# Human Jurkat T cell lysate proteins captured by an immobilised SHP2 C-SH2 inhibitor peptide versus bare control beads

SHP2, encoded by PTPN11, is a tyrosine phosphatase that relays signals downstream of receptor tyrosine kinases and of the T cell receptor and PD-1 in T cells. It carries two phosphotyrosine-binding SH2 domains, N-SH2 and C-SH2. Here, a peptide built to bind the C-SH2 domain, containing the non-hydrolysable phosphotyrosine mimic L-O-malonyltyrosine, was coupled to beads through a cysteine and incubated with lysate of the Jurkat T cell line. Proteins retained on these beads were compared with those retained on beads carrying no peptide.

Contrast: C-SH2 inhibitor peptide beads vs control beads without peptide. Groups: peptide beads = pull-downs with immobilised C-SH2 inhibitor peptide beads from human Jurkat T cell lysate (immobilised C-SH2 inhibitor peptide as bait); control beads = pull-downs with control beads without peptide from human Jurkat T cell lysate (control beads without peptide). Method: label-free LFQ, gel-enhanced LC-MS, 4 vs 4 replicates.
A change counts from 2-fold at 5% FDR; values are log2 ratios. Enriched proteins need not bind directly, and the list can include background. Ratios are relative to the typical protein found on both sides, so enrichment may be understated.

Of 720 proteins tested, 15 were enriched.

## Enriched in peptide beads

| gene name | protein name | log2 fold change | same direction in | q |
| --- | --- | --- | --- | --- |
| PTPN11 | Tyrosine-protein phosphatase non-receptor type 11 | +11.1 | 4/4 | 2e-09 |
| CSK | Tyrosine-protein kinase CSK | +7.7 | 4/4 | 2e-09 |
| HSPA5 | Endoplasmic reticulum chaperone BiP | +4.4 | 4/4 | 2e-07 |
| CRKL | Crk-like protein | +3.6 | 4/4 | 0.0005 |
| HSPA8 | Heat shock cognate 71 kDa protein | +2.5 | 4/4 | 6e-05 |
| HSPA9 | Stress-70 protein, mitochondrial | +1.8 | 4/4 | 0.0004 |
| PPP2R2A | Serine/threonine-protein phosphatase 2A 55 kDa regulatory subunit B alpha isoform | +1.8 | 2/2 | 0.03 |
| NUMA1 | Nuclear mitotic apparatus protein 1 | +1.7 | 4/4 | 0.007 |
| EIF3L | Eukaryotic translation initiation factor 3 subunit L | +1.6 | 3/3 | 0.002 |
| PSMA6 | Proteasome subunit alpha type-6 | +1.5 | 2/2 | 0.03 |
| PGM1 | Phosphoglucomutase-1 | +1.4 | 4/4 | 0.01 |
| YWHAE | 14-3-3 protein epsilon | +1.4 | 4/4 | 0.002 |
| RAB5C | Ras-related protein Rab-5C | +1.4 | 2/2 | 0.02 |
| HSPA4 | Heat shock 70 kDa protein 4 | +1.3 | 4/4 | 0.004 |
| PTPN2 | Tyrosine-protein phosphatase non-receptor type 2 | +1.2 | 4/4 | 0.04 |

SHP2 itself stands far above everything else, followed by the tyrosine kinase CSK and, further down, the adaptor CRKL, both known SHP2 partners that also carry SH2 domains, so they may be captured either through SHP2 or by binding the peptide directly. Several HSP70-family chaperones (HSPA5, HSPA8, HSPA9, HSPA4) are also enriched, HSPA5 strongly and the others modestly; such chaperones often bind affinity matrices nonspecifically and should be read with caution. The four replicates per group are repeat pull-downs from lysate of a single cell line, not independent individuals.